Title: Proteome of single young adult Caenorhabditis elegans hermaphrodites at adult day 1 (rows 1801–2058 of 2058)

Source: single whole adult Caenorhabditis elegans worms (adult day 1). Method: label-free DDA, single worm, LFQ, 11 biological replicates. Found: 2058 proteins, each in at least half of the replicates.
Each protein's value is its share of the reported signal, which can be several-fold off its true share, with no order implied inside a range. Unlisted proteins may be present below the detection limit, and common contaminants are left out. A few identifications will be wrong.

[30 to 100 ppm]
- aagr-2, P-type domain-containing protein
- aak-2, 5'-AMP-activated protein kinase catalytic subunit alpha-2
- abts-1, Anion exchange protein
- acs-22, Fatty Acid CoA Synthetase family
- algn-5, Dolichyl-phosphate beta-glucosyltransferase
- alh-10, Aldedh domain-containing protein
- ama-1, DNA-directed RNA polymerase II subunit RPB1
- B0238.11, HMG box domain-containing protein
- B0280.9, U3 small nucleolar RNA-associated protein 18 homolog
- bre-1, GDP-mannose 4,6 dehydratase 1
- C01G10.7, HpcH_HpaI domain-containing protein
- C01G10.9, Methylthioribose-1-phosphate isomerase
- C07A12.7, GAT domain-containing protein
- C11D2.7, PUA domain-containing protein
- C17C3.1, Palmitoyl-CoA hydrolase
- C34H4.1, Amine oxidase
- C36C5.5, DUF19 domain-containing protein
- cec-5, Chromo domain-containing protein
- cee-1, Conserved Edge Expressed protein
- CELE_D1086.3, DUF19 domain-containing protein
- CELE_F01F1.2, COX assembly mitochondrial protein
- CELE_F13D12.5, Transmembrane protein
- CELE_F17C8.9, Aspartate dehydrogenase domain-containing protein
- CELE_F25B4.8, CENP-V/GFA domain-containing protein
- CELE_F48E3.4, Peptidase S1 domain-containing protein
- CELE_F55A11.6, GST C-terminal domain-containing protein
- CELE_F56A11.5, MOSC domain-containing protein
- CELE_K02F3.9, DUF148 domain-containing protein
- CELE_K05C4.5, WD_REPEATS_REGION domain-containing protein
- CELE_K08D8.6, CUB_2 domain-containing protein
- CELE_K11D12.7, BPTI/Kunitz inhibitor domain-containing protein
- CELE_M04F3.4, EF-hand domain-containing protein
- CELE_T05H10.1, Ubiquitin carboxyl-terminal hydrolase 47
- CELE_T13H5.8, Cleft lip and palate transmembrane protein 1-like protein
- CELE_W04B5.3, Galectin domain-containing protein
- CELE_W09D10.1, Arf-GAP domain-containing protein
- CELE_Y37D8A.19, Secreted protein
- CELE_Y37E11B.5, tRNA-dihydrouridine(47) synthase
- CELE_Y40C5A.4, GP-PDE domain-containing protein
- CELE_Y41D4A.4, Transmembrane 9 superfamily member
- CELE_Y45F10D.7, WD_REPEATS_REGION domain-containing protein
- CELE_Y54F10AR.1, Phosphatidylinositol transfer protein N-terminal domain-containing protein
- CELE_Y55F3BR.1, ATP-dependent RNA helicase DDX1
- CELE_Y62H9A.3, Candidate secreted effector protein
- CELE_ZK1098.11, N-acetyltransferase domain-containing protein 1
- CELE_ZK858.6, Transmembrane 9 superfamily member
- cest-13, Carboxylic ester hydrolase
- cfim-1, Cleavage and polyadenylation specificity factor subunit 5
- cgp-1, GTP-binding protein cgp-1
- ckc-1, Choline Kinase C
- clec-41, C-type LECtin
- cpna-1, Copine family protein 1
- csn-6, COP9 signalosome complex subunit 6
- cyk-7, Cytokinesis defective protein 7
- dab-1, PID domain-containing protein
- disl-2, DIS3-like exonuclease 2
- dnj-16, J domain-containing protein
- dod-19, Downstream Of DAF-16 (Regulated by DAF-16)
- dpf-3, Dipeptidyl Peptidase Four (IV) family
- dur-1, Dauer Up-Regulated
- E02H1.6, Adenylate kinase isoenzyme 6 homolog
- ecps-1, ECm29 Proteasome adaptor and Scaffold
- emb-5, Suppressor of Ty 6 homolog
- erp-44.2, Endoplasmic reticulum resident protein 44.2
- exos-2, Exosome complex component RRP4 homolog
- F58H1.3, Enolase-phosphatase E1
- far-6, Fatty Acid/Retinol binding protein
- fars-2, Phenylalanyl-tRNA synthetase
- fce-1, CAAX prenyl protease 1 homolog
- gcp-2.1, Glutamate carboxypeptidase 2 homolog
- gop-3, SAM50-like protein gop-3
- guk-1, Guanylate kinase
- hsp-43, SHSP domain-containing protein
- inx-16, Innexin-16
- let-60, Ras protein let-60
- lgmn-1, Legumain
- lotr-1, Lotus (LOTUS) and TudoR domain containing
- lsm-3, U6 snRNA-associated Sm-like protein LSm3
- ltah-1.2, Leuk-A4-hydro_C domain-containing protein
- mcm-2, DNA replication licensing factor MCM2
- mcm-5, DNA replication licensing factor mcm-5
- mcm-7, DNA replication licensing factor MCM7
- mif-1, MIF (Macrophage migration Inhibitory Factor) related
- mrp-5, Multidrug resistance-associated protein 5
- mrpl-1, Mitochondrial Ribosomal Protein, Large
- mrps-26, Mitochondrial Ribosomal Protein, Small
- mrps-5, Small ribosomal subunit protein uS5m
- nas-11, Zinc metalloproteinase nas-11
- nck-1, NCK (Non-Catalytic region of tyrosine Kinase) adaptor protein family
- nol-14, NucleOLar protein
- npp-1, Nup54 domain-containing protein
- npp-23, Nuclear Pore complex Protein
- npp-8, Nuclear Pore complex Protein
- nrf-5, Nose resistant to fluoxetine protein 5
- pbo-1, EF-hand domain-containing protein
- pcp-5, Prolyl carboxy peptidase like protein 5
- pcyt-2.1, CTP:phosphoethanolamine cytidylyltransferase
- pdxk-1, Putative pyridoxal kinase
- pgp-1, Multidrug resistance protein pgp-1
- pgp-2, p-GlycoProtein related
- pgp-8, p-GlycoProtein related
- phf-5, PHD finger-like domain-containing protein 5A
- ppk-2, PIPK domain-containing protein
- pptr-2, Serine/threonine protein phosphatase 2A regulatory subunit
- prp-8, Pre-mRNA-splicing factor 8 homolog
- R05D3.9/R05D3.10, Uncharacterized protein R05D3.9
- R151.8A, R151.8A protein
- rbm-28, RNA Binding Motif protein homolog
- rfc-2, AAA domain-containing protein
- riok-2, Serine/threonine-protein kinase RIO2
- rpc-2, DNA-directed RNA polymerase subunit beta
- scm-1, Secretory carrier-associated membrane protein
- smg-2, Regulator of nonsense transcripts 1
- snf-3, Sodium- and chloride-dependent betaine transporter
- snx-6, PX domain-containing protein
- spl-3, Sphingosine Phosphate Lyase
- tspo-1, TranSlocator PrOtein homolog
- tyr-4, TYRosinase
- ugt-23, UDP-glucuronosyltransferase
- vps-4, Vesicle-fusing ATPase
- Y62E10A.11, Putative guanine nucleotide exchange factor MSS4 homolog
- ZK550.6, Probable phytanoyl-CoA dioxygenase
- ZK673.2, Probable adenylate kinase isoenzyme ZK673.2

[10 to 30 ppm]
- abhd-11.2, AB hydrolase-1 domain-containing protein
- algn-11, GDP-Man:Man(3)GlcNAc(2)-PP-Dol alpha-1,2-mannosyltransferase
- allo-1, Allophagy receptor allo-1
- anat-1, AANAT (Arylalkylamine N-AcetylTransferase) homolog
- apg-1, AP-1 complex subunit gamma
- apm-1, MHD domain-containing protein
- arl-1, ADP-ribosylation factor-like protein 1
- bas-1, Biogenic Amine Synthesis related
- brp-1, Bypass of Response to Pheromone in yeast
- bud-31, Protein BUD31 homolog
- C01B10.6, EGF-like domain-containing protein
- C05C8.1, ATP synthase subunit s, mitochondrial
- C05C8.7, Mannose-6-phosphate isomerase
- C05D2.8, DUF3598 domain-containing protein
- C08F11.12/Y45F10C.2, UPF0375 protein C08F11.12
- C08F8.9, Uncharacterized protein
- C17H12.8, CUB_2 domain-containing protein
- C18H9.6, Uncharacterized protein C18H9.6
- C27A7.5, Asparaginase
- C31H5.6, BAAT/Acyl-CoA thioester hydrolase C-terminal domain-containing protein
- C34B2.8, NADH dehydrogenase [ubiquinone] 1 alpha subcomplex subunit 13
- C39E9.8, DUF19 domain-containing protein
- C56A3.5, Leucine-rich repeat-containing protein
- catp-8, Probable manganese-transporting ATPase catp-8
- cdc-5l, Cell Division Cycle related
- CELE_E04F6.8, Cuticle protein
- CELE_E04F6.9, Periplasmic protein
- CELE_F07E5.5, CCHC-type domain-containing protein
- CELE_F19B6.1, Uridine kinase
- CELE_F20D6.11, Rieske domain-containing protein
- CELE_F21C10.10, 3-hydroxyacyl-CoA dehydrogenase NAD binding domain-containing protein
- CELE_F35E12.10, CUB_2 domain-containing protein
- CELE_F35F10.5, DUF19 domain-containing protein
- CELE_F38B6.4, Trifunctional purine biosynthetic protein adenosine-3
- CELE_F39B2.3, PKS_ER domain-containing protein
- CELE_F40F8.5, Filaggrin-like
- CELE_F40G9.17, ANK_REP_REGION domain-containing protein
- CELE_F42G10.1, Peptidase_M13 domain-containing protein
- CELE_F52B5.2, Protein kinase domain-containing protein
- CELE_F52E4.5, Fucose-specific lectin
- CELE_F58B4.5, CHK domain-containing protein
- CELE_H14E04.2, Winged helix-turn-helix domain-containing protein
- CELE_H34I24.2, CUB domain-containing protein
- CELE_K09G1.1, MARVEL domain-containing protein
- CELE_K11D12.13, BPTI/Kunitz inhibitor domain-containing protein
- CELE_T04G9.4, 4-phosphopantetheinyl transferase
- CELE_T12D8.5, Secreted protein
- CELE_W02H5.8, Bifunctional ATP-dependent dihydroxyacetone kinase/FAD-AMP lyase (cyclizing)
- CELE_W05B5.1, Uncharacterized protein
- CELE_W09D10.4, Protein phosphatase
- CELE_Y25C1A.13, Delta(3,5)-Delta(2,4)-dienoyl-CoA isomerase, mitochondrial
- CELE_Y53F4B.18, Amidase domain-containing protein
- CELE_Y53H1B.2, Slit-like 3 protein
- CELE_Y54E10BR.4, RNA-binding protein NOB1
- CELE_Y54E2A.4, SEC63 domain-containing protein
- CELE_Y57A10A.26, GST N-terminal domain-containing protein
- CELE_Y69A2AR.28, PEST proteolytic signal-containing nuclear protein
- CELE_Y69H2.3, Follistatin-like domain-containing protein
- CELE_ZK105.1, DUF19 domain-containing protein
- CELE_ZK185.3, Glycine N-acyltransferase-like protein
- chil-10, Glyco_hydro_18 domain-containing protein
- cht-3, Chitinase-like protein C25A8.4
- cle-1, CLE-1C protein
- clec-1, C-type lectin domain-containing protein
- clp-4, Calpain clp-4
- clp-7, Calpain catalytic domain-containing protein
- coq-6, Ubiquinone biosynthesis monooxygenase COQ6, mitochondrial
- cpt-1, Carnitine O-palmitoyltransferase
- csn-1, COP9 signalosome complex subunit 1
- cyn-12, Peptidyl-prolyl cis-trans isomerase
- ddo-3, D-aspartate oxidase 3
- dhfr-1, Putative dihydrofolate reductase
- dut-1, Deoxyuridinetriphosphatase
- edc-3, DFDF domain-containing protein
- eif-2Bgamma, Translation initiation factor eIF2B subunit gamma
- epg-3, Ectopic P granules protein 3
- exos-3, Ribosomal RNA-processing protein 40
- F44B9.8, Probable replication factor C subunit 5
- fmo-3, Dimethylaniline monooxygenase
- fnta-1, FarNesylTransferase, Alpha subunit
- fntb-1, Protein farnesyltransferase subunit beta
- glna-1, Glutaminase
- glod-4, Glyoxalase 1
- gyg-2, GlYcoGenin like
- hex-1, Beta-hexosaminidase A
- hint-3, HIT domain-containing protein
- hpo-32, Remorin_C domain-containing protein
- irg-3, Infection Response protein
- lact-4, Beta-lactamase domain-containing protein
- lntl-1, LIN-24 (Twenty-four) Like
- lys-7, Lysozyme-like protein 7
- mrg-1, Mortality factor related protein 1
- msa-1, Microfilaria Surface-Associated protein
- mtx-2, Metaxin-2 homolog
- mua-3, Transmembrane cell adhesion receptor mua-3
- npp-18, Nucleoporin SEH1
- npp-3, Nuclear Pore complex Protein
- nprt-1, Nicotinate phosphoribosyltransferase
- nuc-1, Deoxyribonuclease-2
- pdhk-2, Probable [pyruvate dehydrogenase (acetyl-transferring)] kinase, mitochondrial
- pho-14, Intestinal acid PHOsphatase
- plk-2, Serine/threonine-protein kinase plk-2
- pph-6, Serine/threonine-protein phosphatase 6 catalytic subunit
- pro-2, Nucleolar complex protein 2 homolog
- prp-31, Pre-mRNA-processing factor 31
- rad-8, Reticulon-4-interacting protein 1, mitochondrial
- rae-1, mRNA export factor rae-1
- ragc-1, RAs-related GTP binding protein C homolog
- rsp-4, Probable splicing factor, arginine/serine-rich 4
- scav-3, SCAVenger receptor (CD36 family) related
- sec-24.2, Yeast SEC homolog
- sem-5, Sex muscle abnormal protein 5
- sftb-2, PSP domain-containing protein
- skpo-1, Peroxidase skpo-1
- slc-25a21, SLC (SoLute Carrier) homolog
- spon-1, F-spondin
- srap-1, Serine Rich Adhesion Protein-like
- stc-1, Heat shock 70 kDa protein 13
- sup-26, SUPpressor
- T13F2.2, Putative RNA polymerase II transcriptional coactivator
- tbh-1, Tyramine beta-hydroxylase
- tost-1, Protein tost-1
- ttr-25, TransThyretin-Related family domain
- ttr-41, TransThyretin-Related family domain
- ubxn-3, UBX domain-containing protein 3
- ugt-12, Glucuronosyltransferase
- ugt-29, Glucuronosyltransferase
- unc-85, Probable histone chaperone asf-1
- valv-1, LIM zinc-binding domain-containing protein
- ZC412.3, Uncharacterized protein ZC412.3
- zig-9, Ig-like domain-containing protein
- ZK353.9, PITH domain-containing protein ZK353.9
- zmp-4, ZnMc domain-containing protein

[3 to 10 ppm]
- CELE_W05H9.1, Lysosome-Related Organelle protein
- tep-1, TEP (ThiolEster containing Protein)